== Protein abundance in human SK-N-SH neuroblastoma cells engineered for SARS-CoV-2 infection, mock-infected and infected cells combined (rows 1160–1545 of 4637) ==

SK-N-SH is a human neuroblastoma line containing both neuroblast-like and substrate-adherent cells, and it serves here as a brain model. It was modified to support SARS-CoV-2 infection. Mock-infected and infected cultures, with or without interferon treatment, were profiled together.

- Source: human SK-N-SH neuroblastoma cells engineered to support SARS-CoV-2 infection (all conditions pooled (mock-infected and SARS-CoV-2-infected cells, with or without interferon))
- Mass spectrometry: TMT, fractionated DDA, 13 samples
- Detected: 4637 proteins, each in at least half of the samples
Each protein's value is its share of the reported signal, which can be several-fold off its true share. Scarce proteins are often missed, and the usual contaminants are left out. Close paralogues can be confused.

1160. HMGA1; 0.021%
1161. YLPM1; 0.021%
1162. GAR1; 0.021%
1163. PMM2; 0.021%
1164. METAP2; 0.021%
1165. MYG1; 0.021%
1166. RRS1; 0.021%
1167. ARHGAP18; 0.021%
1168. HSPA4L; 0.021%
1169. MTAP; 0.021%
1170. SPAG9; 0.021%
1171. ACSL3; 0.021%
1172. UAP1; 0.021%
1173. FAM98A; 0.021%
1174. VASP; 0.021%
1175. EIF1; 0.021%
1176. LYAR; 0.021%
1177. PNP; 0.021%
1178. GMFB; 0.021%
1179. FKBP7; 0.021%
1180. ACOT1/ACOT2; 0.021%
1181. CUL4B; 0.02%
1182. ACOX1; 0.02%
1183. INA; 0.02%
1184. DNAJC9; 0.02%
1185. TFRC; 0.02%
1186. AGK; 0.02%
1187. FAM120A; 0.02%
1188. MCCC2; 0.02%
1189. HMOX2; 0.02%
1190. MESD; 0.02%
1191. POLR2A; 0.02%
1192. CPOX; 0.02%
1193. GPS1; 0.02%
1194. SLTM; 0.02%
1195. MRPS22; 0.02%
1196. STRN; 0.02%
1197. MAP2K1; 0.02%
1198. NPLOC4; 0.02%
1199. COLGALT1; 0.02%
1200. UBQLN1; 0.02%
1201. ERO1A; 0.02%
1202. HTATSF1; 0.02%
1203. PLRG1; 0.02%
1204. NOMO1/NOMO3/NOMO2; 0.02%
1205. ATOX1; 0.02%
1206. SNRPB/SNRPN; 0.02%
1207. NUP88; 0.02%
1208. COPS2; 0.02%
1209. G3BP2; 0.02%
1210. PMPCA; 0.02%
1211. GRSF1; 0.02%
1212. TAX1BP3; 0.02%
1213. COX5A; 0.02%
1214. RAB14; 0.02%
1215. ADNP; 0.02%
1216. XPO1; 0.02%
1217. SERPINB6; 0.02%
1218. CSTB; 0.02%
1219. PPIL1; 0.02%
1220. LARP7; 0.02%
1221. NUP98; 0.02%
1222. BOP1; 0.019%
1223. SPECC1L; 0.019%
1224. EIF4G3; 0.019%
1225. FAM98B; 0.019%
1226. NDUFV1; 0.019%
1227. GOT1; 0.019%
1228. CPSF7; 0.019%
1229. CTNND1; 0.019%
1230. SARNP; 0.019%
1231. RTN4; 0.019%
1232. NEK7; 0.019%
1233. PFDN5; 0.019%
1234. UNC45A; 0.019%
1235. STX12; 0.019%
1236. USP10; 0.019%
1237. CSNK2A2; 0.019%
1238. FXR2; 0.019%
1239. RAB6A/RAB6B; 0.019%
1240. MAP2; 0.019%
1241. ZNF512; 0.019%
1242. PDS5A; 0.019%
1243. CELF1; 0.019%
1244. CUTA; 0.019%
1245. EDF1; 0.019%
1246. SMARCC1; 0.019%
1247. TNS1; 0.019%
1248. DDAH2; 0.019%
1249. NAPA; 0.019%
1250. ICAM1; 0.019%
1251. ALDH1B1; 0.019%
1252. CSTF2; 0.019%
1253. HEXIM1; 0.019%
1254. SCARB2; 0.019%
1255. DPYSL4; 0.019%
1256. PRKAA1; 0.019%
1257. GOPC; 0.019%
1258. CHMP1A; 0.019%
1259. JPT1; 0.019%
1260. CLPX; 0.019%
1261. SNRPC; 0.019%
1262. RPS26/RPS26P11; 0.019%
1263. TP53I3; 0.019%
1264. FKBP8; 0.019%
1265. PFDN1; 0.019%
1266. SLK; 0.019%
1267. DOCK7; 0.019%
1268. DAP3; 0.019%
1269. ATP5MG; 0.019%
1270. WASF2; 0.019%
1271. RPLP1; 0.019%
1272. ELAVL4/ELAVL2; 0.019%
1273. RMDN1; 0.018%
1274. COPE; 0.018%
1275. GRWD1; 0.018%
1276. VDAC3; 0.018%
1277. MRPL28; 0.018%
1278. NEDD8; 0.018%
1279. TIMM13; 0.018%
1280. DENR; 0.018%
1281. RELA; 0.018%
1282. PES1; 0.018%
1283. PPT1; 0.018%
1284. LMAN2; 0.018%
1285. SMAP; 0.018%
1286. FKBP2; 0.018%
1287. STAM; 0.018%
1288. PLCG1; 0.018%
1289. ALDOC; 0.018%
1290. STXBP3; 0.018%
1291. MAPRE3; 0.018%
1292. PFDN4; 0.018%
1293. RBM8A; 0.018%
1294. PBXIP1; 0.018%
1295. SOAT1; 0.018%
1296. EHD1; 0.018%
1297. VPS35; 0.018%
1298. TFG; 0.018%
1299. CLTB; 0.018%
1300. HDAC2; 0.018%
1301. GBP1; 0.018%
1302. RBM22; 0.018%
1303. OPTN; 0.018%
1304. GPATCH4; 0.018%
1305. SEC24C; 0.018%
1306. SDF4; 0.018%
1307. VTA1; 0.018%
1308. RPA3; 0.018%
1309. IRF2BP2; 0.018%
1310. SEC23A; 0.018%
1311. CRK; 0.018%
1312. NAXE; 0.018%
1313. SNRPD3; 0.018%
1314. GET3; 0.018%
1315. FAM50A; 0.018%
1316. TSR1; 0.018%
1317. SF3A2; 0.018%
1318. H1-4; 0.018%
1319. CTNNB1; 0.018%
1320. AAMP; 0.018%
1321. DCUN1D1; 0.018%
1322. DECR1; 0.018%
1323. GNL3; 0.018%
1324. DNAJC10; 0.018%
1325. CIRBP; 0.018%
1326. UBR4; 0.018%
1327. SEC16A; 0.018%
1328. ADK; 0.018%
1329. EIF6; 0.018%
1330. COPS8; 0.018%
1331. DYNLL1; 0.018%
1332. COX4I1; 0.018%
1333. SCRIB; 0.018%
1334. MRPL46; 0.017%
1335. PTRHD1; 0.017%
1336. SRPRA; 0.017%
1337. SQSTM1; 0.017%
1338. ENSA; 0.017%
1339. PTRH2; 0.017%
1340. SMARCE1; 0.017%
1341. MTREX; 0.017%
1342. REXO2; 0.017%
1343. NIPSNAP1; 0.017%
1344. TWF1; 0.017%
1345. LCMT1; 0.017%
1346. MRE11; 0.017%
1347. COPG2; 0.017%
1348. S100A6; 0.017%
1349. MRPL58; 0.017%
1350. MYO6; 0.017%
1351. TPP2; 0.017%
1352. RNF214; 0.017%
1353. OXCT1; 0.017%
1354. CFL2; 0.017%
1355. STXBP1; 0.017%
1356. CD2BP2; 0.017%
1357. SUCLG2; 0.017%
1358. PIN1; 0.017%
1359. BDH2; 0.017%
1360. MRPS34; 0.017%
1361. PURA; 0.017%
1362. PPIH; 0.017%
1363. SEC62; 0.017%
1364. IDH3B; 0.017%
1365. PPP1R18; 0.017%
1366. ADD1; 0.017%
1367. TMED7; 0.017%
1368. ERC1; 0.017%
1369. EGLN1; 0.017%
1370. RSU1; 0.017%
1371. VPS29; 0.017%
1372. NMT1; 0.017%
1373. KPNA2; 0.017%
1374. TRMT112; 0.017%
1375. RBM39; 0.017%
1376. PHF5A; 0.017%
1377. LGALS3; 0.017%
1378. DDX24; 0.017%
1379. CLNS1A; 0.017%
1380. CHAMP1; 0.017%
1381. MYL1/MYL3; 0.016%
1382. PPP1R9B; 0.016%
1383. EFL1; 0.016%
1384. DNAJB1; 0.016%
1385. XPO5; 0.016%
1386. BRIX1; 0.016%
1387. THBS1; 0.016%
1388. SNW1; 0.016%
1389. RUFY1; 0.016%
1390. TBCE; 0.016%
1391. DNAJC2; 0.016%
1392. XRCC1; 0.016%
1393. BSG; 0.016%
1394. HSPG2; 0.016%
1395. FIP1L1; 0.016%
1396. BCAT1; 0.016%
1397. MRPL37; 0.016%
1398. PTGES2; 0.016%
1399. FKBP14; 0.016%
1400. SUCLA2; 0.016%
1401. NCAPH; 0.016%
1402. ARFIP1; 0.016%
1403. CHMP2A; 0.016%
1404. LYPLA2; 0.016%
1405. METTL3; 0.016%
1406. PAFAH1B2; 0.016%
1407. SRPRB; 0.016%
1408. HIBCH; 0.016%
1409. NT5C; 0.016%
1410. MPST; 0.016%
1411. ERLIN1; 0.016%
1412. CUL1; 0.016%
1413. PCM1; 0.016%
1414. TIMM9; 0.016%
1415. PTMS; 0.016%
1416. MTHFD1L; 0.016%
1417. NENF; 0.016%
1418. DCTN4; 0.016%
1419. RNF40; 0.016%
1420. RPF2; 0.016%
1421. CPPED1; 0.016%
1422. MARCKSL1; 0.016%
1423. NHP2; 0.016%
1424. DCTD; 0.016%
1425. ARPC3; 0.016%
1426. SUMO1; 0.016%
1427. DDOST; 0.016%
1428. RPRD1A; 0.016%
1429. SAMM50; 0.016%
1430. YY1; 0.016%
1431. DPYSL5; 0.016%
1432. ETF1; 0.016%
1433. SUPT5H; 0.016%
1434. PSMB6; 0.016%
1435. DPM1; 0.016%
1436. SUMF2; 0.016%
1437. NAA10; 0.016%
1438. PSMD10; 0.016%
1439. GRB2; 0.016%
1440. MCTS1/MCTS2; 0.016%
1441. CAT; 0.016%
1442. VPS26A; 0.016%
1443. CETN2; 0.016%
1444. SNX3; 0.016%
1445. FBLIM1; 0.016%
1446. NOL10; 0.016%
1447. PC; 0.015%
1448. MAP2K3; 0.015%
1449. OCIAD2; 0.015%
1450. SCPEP1; 0.015%
1451. PSMB8; 0.015%
1452. EIF4E; 0.015%
1453. RHEB; 0.015%
1454. GPX4; 0.015%
1455. DLAT; 0.015%
1456. EIF2B3; 0.015%
1457. PSMD14; 0.015%
1458. UBE2H; 0.015%
1459. ZC3H18; 0.015%
1460. LEMD2; 0.015%
1461. HNRNPLL; 0.015%
1462. COX6B1; 0.015%
1463. GGCT; 0.015%
1464. RAB5C; 0.015%
1465. PSMB3; 0.015%
1466. BTF3L4; 0.015%
1467. OSBP; 0.015%
1468. ANPEP; 0.015%
1469. TNS3; 0.015%
1470. MINPP1; 0.015%
1471. PACS1; 0.015%
1472. TBL2; 0.015%
1473. VRK1; 0.015%
1474. LRPAP1; 0.015%
1475. SARS1; 0.015%
1476. EIF3K; 0.015%
1477. DFFA; 0.015%
1478. ARHGEF7; 0.015%
1479. RANBP3; 0.015%
1480. SPCS2; 0.015%
1481. GPD2; 0.015%
1482. NAPG; 0.015%
1483. LUC7L3; 0.015%
1484. LIMD2; 0.015%
1485. RAB3GAP2; 0.015%
1486. SWAP70; 0.015%
1487. ACOT9; 0.015%
1488. SLC3A2; 0.015%
1489. ATP6V1E1; 0.015%
1490. DNAJA2; 0.015%
1491. LUZP1; 0.015%
1492. H1-3; 0.015%
1493. ERLIN2; 0.015%
1494. EIF2B4; 0.015%
1495. TJP2; 0.015%
1496. PLD3; 0.015%
1497. SCCPDH; 0.015%
1498. PRKRA; 0.015%
1499. MOXD1; 0.015%
1500. RAB10; 0.015%
1501. UBE2V1; 0.015%
1502. AHCYL1; 0.015%
1503. PTPN1; 0.015%
1504. ZC3H15; 0.015%
1505. RTF1; 0.015%
1506. CLPB; 0.015%
1507. HMBS; 0.015%
1508. VPS4A; 0.015%
1509. DNAJC19; 0.015%
1510. ARFGAP2; 0.015%
1511. SIN3A; 0.015%
1512. COPS7A; 0.014%
1513. PRP4K; 0.014%
1514. TMX3; 0.014%
1515. AP1B1; 0.014%
1516. SNRPB2; 0.014%
1517. HCCS; 0.014%
1518. LYPLA1; 0.014%
1519. AAK1; 0.014%
1520. PRPF31; 0.014%
1521. AP3D1; 0.014%
1522. RAB13; 0.014%
1523. SNCA/SNCB; 0.014%
1524. MRPL9; 0.014%
1525. TUBG1/TUBG2; 0.014%
1526. TOR1AIP2; 0.014%
1527. PTPN12; 0.014%
1528. MYH14; 0.014%
1529. TPPP3; 0.014%
1530. PPP1R7; 0.014%
1531. PDS5B; 0.014%
1532. SSR1; 0.014%
1533. NUCKS1; 0.014%
1534. DST; 0.014%
1535. BAG6; 0.014%
1536. IK; 0.014%
1537. PON2; 0.014%
1538. PMVK; 0.014%
1539. TOP2A; 0.014%
1540. LAMC1; 0.014%
1541. MRPS28; 0.014%
1542. POLR2B; 0.014%
1543. ECPAS; 0.014%
1544. H1-10; 0.014%
1545. TFPI2; 0.014%